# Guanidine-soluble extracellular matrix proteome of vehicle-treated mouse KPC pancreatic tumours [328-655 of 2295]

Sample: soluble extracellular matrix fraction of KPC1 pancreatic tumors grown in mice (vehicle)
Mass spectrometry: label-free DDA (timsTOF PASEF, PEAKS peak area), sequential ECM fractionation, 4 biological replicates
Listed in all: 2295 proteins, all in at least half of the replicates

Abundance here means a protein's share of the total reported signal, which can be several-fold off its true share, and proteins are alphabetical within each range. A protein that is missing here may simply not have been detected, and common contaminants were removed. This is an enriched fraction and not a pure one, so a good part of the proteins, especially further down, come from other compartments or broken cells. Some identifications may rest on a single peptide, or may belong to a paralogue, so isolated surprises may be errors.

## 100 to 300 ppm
gene	accession	protein
Actn4	P57780	Alpha-actinin-4
Aifm1	Q9Z0X1	Apoptosis-inducing factor 1, mitochondrial
Anxa11	P97384	Annexin A11
Anxa7	Q07076	Annexin A7
Atp5po	Q9DB20	ATP synthase peripheral stalk subunit OSCP, mitochondrial
Cad	B2RQC6	Multifunctional protein CAD
Camk2d	Q6PHZ2	Calcium/calmodulin-dependent protein kinase type II subunit delta
Canx	P35564	Calnexin
Capg	P24452	Macrophage-capping protein
Cbx3	P23198	Chromobox protein homolog 3
Cd44	P15379	CD44 antigen
Cdh17	Q9R100	Cadherin-17
Cherp	Q8CGZ0	Calcium homeostasis endoplasmic reticulum protein
Clic1	Q9Z1Q5	Chloride intracellular channel protein 1
Clint1	Q99KN9	Clathrin interactor 1
Clta	O08585	Clathrin light chain A
Col4a4	Q9QZR9	Collagen alpha-4(IV) chain
Col6a6	Q8C6K9	Collagen alpha-6(VI) chain
Coro1a	O89053	Coronin-1A
Cox6b1	P56391	Cytochrome c oxidase subunit 6B1
Csrp1	P97315	Cysteine and glycine-rich protein 1
Ctsb	P10605	Cathepsin B
Cttn	Q60598	Src substrate cortactin
Cyb5a	P56395	Cytochrome b5
Dazap1	Q9JII5	DAZ-associated protein 1
Dbn1	Q9QXS6	Drebrin
Dctn2	Q99KJ8	Dynactin subunit 2
Ddx1	Q91VR5	ATP-dependent RNA helicase DDX1
Dhx9	O70133	ATP-dependent RNA helicase A
Dnaja1	P63037	DnaJ homolog subfamily A member 1
Dnaja2	Q9QYJ0	DnaJ homolog subfamily A member 2
Dnajb11	Q99KV1	DnaJ homolog subfamily B member 11
Dnm2	P39054	Dynamin-2
Dpt	Q9QZZ6	Dermatopontin
Edc4	Q3UJB9	Enhancer of mRNA-decapping protein 4
Eea1	Q8BL66	Early endosome antigen 1
Eef1b	O70251	Elongation factor 1-beta
Eef1g	Q9D8N0	Elongation factor 1-gamma
Eif3b	Q8JZQ9	Eukaryotic translation initiation factor 3 subunit B
Eif3d	O70194	Eukaryotic translation initiation factor 3 subunit D
Elavl1	P70372	ELAV-like protein 1
Eprs1	Q8CGC7	Bifunctional glutamate/proline--tRNA ligase
Ess2	O70279	Splicing factor ESS-2 homolog
Ewsr1	Q61545	RNA-binding protein EWS
Glud1	P26443	Glutamate dehydrogenase 1, mitochondrial
Gsn	P13020	Gelsolin
Gstp1	P19157	Glutathione S-transferase P 1
Hk1	P17710	Hexokinase-1
Hnrnpab	Q99020	Heterogeneous nuclear ribonucleoprotein A/B
Hnrnpd	Q60668	Heterogeneous nuclear ribonucleoprotein D0
Hpx	Q91X72	Hemopexin
Ighm	P01872	Immunoglobulin heavy constant mu
Impdh2	P24547	Inosine-5'-monophosphate dehydrogenase 2
Kng1	O08677	Kininogen-1
Ktn1	Q61595	Kinectin
Lama1	P19137	Laminin subunit alpha-1
Lamb3	Q61087	Laminin subunit beta-3
Lars1	Q8BMJ2	Leucine--tRNA ligase, cytoplasmic
Lgals3bp	Q07797	Galectin-3-binding protein
Luc7l2	Q7TNC4	Putative RNA-binding protein Luc7-like 2
Macroh2a1	Q9QZQ8	Core histone macro-H2A.1
Map2k1	P31938	Dual specificity mitogen-activated protein kinase kinase 1
Mcm6	P97311	DNA replication licensing factor MCM6
Mcm7	Q61881	DNA replication licensing factor MCM7
Mprip	P97434	Myosin phosphatase Rho-interacting protein
Mvp	Q9EQK5	Major vault protein
Myef2	Q8C854	Myelin expression factor 2
Myh10	Q61879	Myosin-10
Myo1c	Q9WTI7	Unconventional myosin-Ic
Naca	P70670	Nascent polypeptide-associated complex subunit alpha, muscle-specific form
Ndufa8	Q9DCJ5	NADH dehydrogenase [ubiquinone] 1 alpha subcomplex subunit 8
Ndufab1	Q9CR21	Acyl carrier protein, mitochondrial
Ndufv1	Q91YT0	NADH dehydrogenase [ubiquinone] flavoprotein 1, mitochondrial
Nup214	Q80U93	Nuclear pore complex protein Nup214
Nup54	Q8BTS4	Nuclear pore complex protein Nup54
Nup62	Q63850	Nuclear pore glycoprotein p62
Nup98	Q6PFD9	Nuclear pore complex protein Nup98-Nup96
Ogn	Q62000	Mimecan
Palld	Q9ET54	Palladin
Pdcd6ip	Q9WU78	Programmed cell death 6-interacting protein
Pgk1	P09411	Phosphoglycerate kinase 1
Ppig	A2AR02	Peptidyl-prolyl cis-trans isomerase G
Prdx2	Q61171	Peroxiredoxin-2
Prpf19	Q99KP6	Pre-mRNA-processing factor 19
Psmc1	P62192	26S proteasome regulatory subunit 4
Psmc5	P62196	26S proteasome regulatory subunit 8
Psmc6	P62334	26S proteasome regulatory subunit 10B
Pspc1	Q8R326	Paraspeckle component 1
Puf60	Q3UEB3	Poly(U)-binding-splicing factor PUF60
Pxdn	Q3UQ28	Peroxidasin homolog
Rack1	P68040	Small ribosomal subunit protein RACK1
Rae1	Q8C570	mRNA export factor
Raly	Q64012	RNA-binding protein Raly
Ranbp2	Q9ERU9	E3 SUMO-protein ligase RanBP2
Rbm39	Q8VH51	RNA-binding protein 39
Rcc2	Q8BK67	Protein RCC2
Rpl11	Q9CXW4	Large ribosomal subunit protein uL5
Rpl12	P35979	Large ribosomal subunit protein uL11
Rpl27	P61358	Large ribosomal subunit protein eL27
Rpl30	P62889	Large ribosomal subunit protein eL30
Rpl34	Q9D1R9	Large ribosomal subunit protein eL34
Rpl36	P47964	Large ribosomal subunit protein eL36
Rpl37a	P61514	Large ribosomal subunit protein eL43
Rpl5	P47962	Large ribosomal subunit protein uL18
Rps10	P63325	Small ribosomal subunit protein eS10
Rps12	P63323	Small ribosomal subunit protein eS12
Rps14	P62264	Small ribosomal subunit protein uS11
Rps18	P62270	Small ribosomal subunit protein uS13
Rps21	Q9CQR2	Small ribosomal subunit protein eS21
Rps24	P62849	Small ribosomal subunit protein eS24
Rps25	P62852	Small ribosomal subunit protein eS25
Rps26	P62855	Small ribosomal subunit protein eS26
Rtcb	Q99LF4	RNA-splicing ligase RtcB homolog
Sec23a	Q01405	Protein transport protein Sec23A
Septin11	Q8C1B7	Septin-11
Septin2	P42208	Septin-2
Septin9	Q80UG5	Septin-9
Serbp1	Q9CY58	SERPINE1 mRNA-binding protein 1
Slc25a5	P51881	ADP/ATP translocase 2
Snd1	Q78PY7	Staphylococcal nuclease domain-containing protein 1
Snrpf	P62307	Small nuclear ribonucleoprotein F
Srrt	Q99MR6	Serrate RNA effector molecule homolog
Stab1	Q8R4Y4	Stabilin-1
Tcerg1	Q8CGF7	Transcription elongation regulator 1
Tes	P47226	Testin
Tjp1	P39447	Tight junction protein 1
Tkt	P40142	Transketolase
Tmed10	Q9D1D4	Transmembrane emp24 domain-containing protein 10
Tomm70	Q9CZW5	Mitochondrial import receptor subunit TOM70
Tuba4a	P68368	Tubulin alpha-4A chain
Tubb3	Q9ERD7	Tubulin beta-3 chain
Txn	P10639	Thioredoxin
Txndc5	Q91W90	Thioredoxin domain-containing protein 5
U2af1	Q9D883	Splicing factor U2AF 35 kDa subunit
Uba1	Q02053	Ubiquitin-like modifier-activating enzyme 1
Ubap2l	Q80X50	Ubiquitin-associated protein 2-like
Ywhae	P62259	14-3-3 protein epsilon

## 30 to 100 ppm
gene	protein id	description
Abce1	P61222	ATP-binding cassette sub-family E member 1
Acaa1a	Q921H8	3-ketoacyl-CoA thiolase A, peroxisomal
Acbd3	Q8BMP6	Golgi resident protein GCP60
Aco2	Q99KI0	Aconitate hydratase, mitochondrial
Adamtsl4	Q80T21	ADAMTS-like protein 4
Aebp1	Q640N1	Adipocyte enhancer-binding protein 1
Aimp1	P31230	Aminoacyl tRNA synthase complex-interacting multifunctional protein 1
Akap9	Q70FJ1	A-kinase anchor protein 9
Anxa3	O35639	Annexin A3
Anxa4	P97429	Annexin A4
Anxa5	P48036	Annexin A5
Apool	Q78IK4	MICOS complex subunit Mic27
Arhgef5	E9Q7D5	Rho guanine nucleotide exchange factor 5
Arpc1b	Q9WV32	Actin-related protein 2/3 complex subunit 1B
Aspn	Q99MQ4	Asporin
Atp5f1c	Q91VR2	ATP synthase F(1) complex subunit gamma, mitochondrial
Atp5me	Q06185	ATP synthase F(0) complex subunit e, mitochondrial
Avil	O88398	Advillin
Baiap2l1	Q9DBJ3	BAR/IMD domain-containing adapter protein 2-like 1
C3	P01027	Complement C3
Cap1	P40124	Adenylyl cyclase-associated protein 1
Capza1	P47753	F-actin-capping protein subunit alpha-1
Capzb	P47757	F-actin-capping protein subunit beta
Cavin2	Q63918	Caveolae-associated protein 2
Cbx5	Q61686	Chromobox protein homolog 5
Cct7	P80313	T-complex protein 1 subunit eta
Cct8	P42932	T-complex protein 1 subunit theta
Cd2ap	Q9JLQ0	CD2-associated protein
Cdh1	P09803	Cadherin-1
Chd4	Q6PDQ2	Chromodomain-helicase-DNA-binding protein 4
Cnn3	Q9DAW9	Calponin-3
Copb2	O55029	Coatomer subunit beta'
Cox7a2	P48771	Cytochrome c oxidase subunit 7A2, mitochondrial
Cpsf6	Q6NVF9	Cleavage and polyadenylation specificity factor subunit 6
Crip1	P63254	Cysteine-rich protein 1
Csde1	Q91W50	Cold shock domain-containing protein E1
Csrp2	P97314	Cysteine and glycine-rich protein 2
Ctbp2	P56546	C-terminal-binding protein 2
Dctn1	O08788	Dynactin subunit 1
Dnaja3	Q99M87	DnaJ homolog subfamily A member 3, mitochondrial
Dnajc10	Q9DC23	DnaJ homolog subfamily C member 10
Dtx3l	Q3UIR3	E3 ubiquitin-protein ligase DTX3L
Dync1h1	Q9JHU4	Cytoplasmic dynein 1 heavy chain 1
Echs1	Q8BH95	Enoyl-CoA hydratase, mitochondrial
Efemp2	Q9WVJ9	EGF-containing fibulin-like extracellular matrix protein 2
Eif3c	Q8R1B4	Eukaryotic translation initiation factor 3 subunit C
Eif3f	Q9DCH4	Eukaryotic translation initiation factor 3 subunit F
Eif3h	Q91WK2	Eukaryotic translation initiation factor 3 subunit H
Eif4g1	Q6NZJ6	Eukaryotic translation initiation factor 4 gamma 1
Eif5a	P63242	Eukaryotic translation initiation factor 5A-1
Eif6	O55135	Eukaryotic translation initiation factor 6
Epb41l1	Q9Z2H5	Band 4.1-like protein 1
Eps15l1	Q60902	Epidermal growth factor receptor substrate 15-like 1
Erlec1	Q8VEH8	Endoplasmic reticulum lectin 1
Erp44	Q9D1Q6	Endoplasmic reticulum resident protein 44
Etfa	Q99LC5	Electron transfer flavoprotein subunit alpha, mitochondrial
F13a1	Q8BH61	Coagulation factor XIII A chain
FAM120A	Q6A0A9	Constitutive coactivator of PPAR-gamma-like protein 1
Fhl2	O70433	Four and a half LIM domains protein 2
Fhl3	Q9R059	Four and a half LIM domains protein 3
Fip1l1	Q9D824	Pre-mRNA 3'-end-processing factor FIP1
Flot1	O08917	Flotillin-1
Fubp1	Q91WJ8	Far upstream element-binding protein 1
G3bp1	P97855	Ras GTPase-activating protein-binding protein 1
G6pdx	Q00612	Glucose-6-phosphate 1-dehydrogenase X
Gars1	Q9CZD3	Glycine--tRNA ligase
Golm1	Q91XA2	Golgi membrane protein 1
Gsr	P47791	Glutathione reductase, mitochondrial
Gsto1	O09131	Glutathione S-transferase omega-1
Gtpbp4	Q99ME9	GTP-binding protein 4
Hcfc1	Q61191	Host cell factor 1
Hk2	O08528	Hexokinase-2
Hmgb1	P63158	High mobility group protein B1
Hnrnpul1	Q8VDM6	Heterogeneous nuclear ribonucleoprotein U-like protein 1
Hp1bp3	Q3TEA8	Heterochromatin protein 1-binding protein 3
Hyou1	Q9JKR6	Hypoxia up-regulated protein 1
Ighg1	P01869	Ig gamma-1 chain C region, membrane-bound form
Igkc	P01837	Immunoglobulin kappa constant
Ikbip	Q9DBZ1	Inhibitor of nuclear factor kappa-B kinase-interacting protein
Ikbkg	O88522	NF-kappa-B essential modulator
Lamc2	Q61092	Laminin subunit gamma-2
Lasp1	Q61792	LIM and SH3 domain protein 1
Ldha	P06151	L-lactate dehydrogenase A chain
Lgals9	O08573	Galectin-9
Lman1	Q9D0F3	Protein ERGIC-53
Loxl2	P58022	Lysyl oxidase homolog 2
Ltbp2	O08999	Latent-transforming growth factor beta-binding protein 2
Mcm3	P25206	DNA replication licensing factor MCM3
Mcm4	P49717	DNA replication licensing factor MCM4
Mcm5	P49718	DNA replication licensing factor MCM5
Misp	Q9D279	Mitotic interactor and substrate of PLK1
Mocs3	A2BDX3	Adenylyltransferase and sulfurtransferase MOCS3
Mta2	Q9R190	Metastasis-associated protein MTA2
Myh11	O08638	Myosin-11
Nars1	Q8BP47	Asparagine--tRNA ligase, cytoplasmic
Ncoa5	Q91W39	Nuclear receptor coactivator 5
Ndufb9	Q9CQJ8	NADH dehydrogenase [ubiquinone] 1 beta subcomplex subunit 9
Ndufs3	Q9DCT2	NADH dehydrogenase [ubiquinone] iron-sulfur protein 3, mitochondrial
Ndufs6	P52503	NADH dehydrogenase [ubiquinone] iron-sulfur protein 6, mitochondrial
Ndufs8	Q8K3J1	NADH dehydrogenase [ubiquinone] iron-sulfur protein 8, mitochondrial
Ndufv2	Q9D6J6	NADH dehydrogenase [ubiquinone] flavoprotein 2, mitochondrial
Nfkb1	P25799	Nuclear factor NF-kappa-B p105 subunit
Nfkb2	Q9WTK5	Nuclear factor NF-kappa-B p100 subunit
Ngp	O08692	Neutrophilic granule protein
Nomo1	Q6GQT9	BOS complex subunit NOMO1
Nop56	Q9D6Z1	Nucleolar protein 56
Nsfl1c	Q9CZ44	NSFL1 cofactor p47
Nudt21	Q9CQF3	Cleavage and polyadenylation specificity factor subunit 5
Nup35	Q8R4R6	Nucleoporin NUP35
Nup43	P59235	Nucleoporin Nup43
Nup50	Q9JIH2	Nuclear pore complex protein Nup50
Nup58	Q8R332	Nucleoporin p58/p45
Ogdh	Q60597	2-oxoglutarate dehydrogenase complex component E1
Otud4	B2RRE7	OTU domain-containing protein 4
P4ha1	Q60715	Prolyl 4-hydroxylase subunit alpha-1
Paics	Q9DCL9	Bifunctional phosphoribosylaminoimidazole carboxylase/phosphoribosylaminoimidazole succinocarboxamide synthetase
Pdha1	P35486	Pyruvate dehydrogenase E1 component subunit alpha, somatic form, mitochondrial
Pdia4	P08003	Protein disulfide-isomerase A4
Pdia6	Q922R8	Protein disulfide-isomerase A6
Pdlim1	O70400	PDZ and LIM domain protein 1
Pdlim7	Q3TJD7	PDZ and LIM domain protein 7
Phgdh	Q61753	D-3-phosphoglycerate dehydrogenase
Pml	Q60953	Protein PML
Pnn	O35691	Pinin
Ppl	Q9R269	Periplakin
Ppp2r2a	Q6P1F6	Serine/threonine-protein phosphatase 2A 55 kDa regulatory subunit B alpha isoform
Prdx4	O08807	Peroxiredoxin-4
Prkar1a	Q9DBC7	cAMP-dependent protein kinase type I-alpha regulatory subunit
Prmt1	Q9JIF0	Protein arginine N-methyltransferase 1
Prpf38a	Q4FK66	Pre-mRNA-splicing factor 38A
Prxl2a	Q9CYH2	Peroxiredoxin-like 2A
Psma5	Q9Z2U1	Proteasome subunit alpha type-5
Psmd2	Q8VDM4	26S proteasome non-ATPase regulatory subunit 2
Rabep2	Q91WG2	Rab GTPase-binding effector protein 2
Rad50	P70388	DNA repair protein RAD50
Rcn2	Q8BP92	Reticulocalbin-2
Rcn3	Q8BH97	Reticulocalbin-3
Rps13	P62301	Small ribosomal subunit protein uS15
Rps23	P62267	Small ribosomal subunit protein uS12
Rps27	Q6ZWU9	Small ribosomal subunit protein eS27
Rps28	P62858	Small ribosomal subunit protein eS28
S100a10	P08207	Protein S100-A10
Safb	D3YXK2	Scaffold attachment factor B1
Samhd1	Q60710	Deoxynucleoside triphosphate triphosphohydrolase SAMHD1
Samm50	Q8BGH2	Sorting and assembly machinery component 50 homolog
Sart1	Q9Z315	U4/U6.U5 tri-snRNP-associated protein 1
Sdha	Q8K2B3	Succinate dehydrogenase [ubiquinone] flavoprotein subunit, mitochondrial
Sec63	Q8VHE0	Translocation protein SEC63 homolog
Seh1l	Q8R2U0	Nucleoporin SEH1
Serpinb6	Q60854	Serpin B6
Sf1	Q64213	Splicing factor 1
Sf3a3	Q9D554	Splicing factor 3A subunit 3
Sh3gl1	Q62419	Endophilin-A2
Sh3glb1	Q9JK48	Endophilin-B1
Slk	O54988	STE20-like serine/threonine-protein kinase
Sltm	Q8CH25	SAFB-like transcription modulator
Smarce1	O54941	SWI/SNF-related matrix-associated actin-dependent regulator of chromatin subfamily E member 1
Smc1a	Q9CU62	Structural maintenance of chromosomes protein 1A
Smc3	Q9CW03	Structural maintenance of chromosomes protein 3
Snrpc	Q62241	U1 small nuclear ribonucleoprotein C
Snrpd1	P62315	Small nuclear ribonucleoprotein Sm D1
Snrpd2	P62317	Small nuclear ribonucleoprotein Sm D2
Snrpe	P62305	Small nuclear ribonucleoprotein E
Snw1	Q9CSN1	SNW domain-containing protein 1
Sorbs1	Q62417	Sorbin and SH3 domain-containing protein 1
Sri	Q6P069	Sorcin
Srsf4	Q8VE97	Serine/arginine-rich splicing factor 4
Ssb	P32067	Lupus La protein homolog
Stat1	P42225	Signal transducer and activator of transcription 1
Stoml2	Q99JB2	Stomatin-like protein 2, mitochondrial
Strap	Q9Z1Z2	Serine-threonine kinase receptor-associated protein
Strn	O55106	Striatin
Supt5h	O55201	Transcription elongation factor SPT5
Tagln2	Q9WVA4	Transgelin-2
Tf	Q921I1	Serotransferrin
Tmsb4x	P20065	Thymosin beta-4
Tomm40	Q9QYA2	Mitochondrial import receptor subunit TOM40 homolog
Tpt1	P63028	Translationally-controlled tumor protein
Txnl1	Q8CDN6	Thioredoxin-like protein 1
U2surp	Q6NV83	U2 snRNP-associated SURP motif-containing protein
Ugdh	O70475	UDP-glucose 6-dehydrogenase
Vapa	Q9WV55	Vesicle-associated membrane protein-associated protein A
Vcam1	P29533	Vascular cell adhesion protein 1
Vwa1	Q8R2Z5	von Willebrand factor A domain-containing protein 1
Wdr1	O88342	WD repeat-containing protein 1
Ybx1	P62960	Y-box-binding protein 1
Ywhag	P61982	14-3-3 protein gamma
Ywhaq	P68254	14-3-3 protein theta
Zc3h18	Q0P678	Zinc finger CCCH domain-containing protein 18
Znf326	O88291	DBIRD complex subunit ZNF326
Zyx	Q62523	Zyxin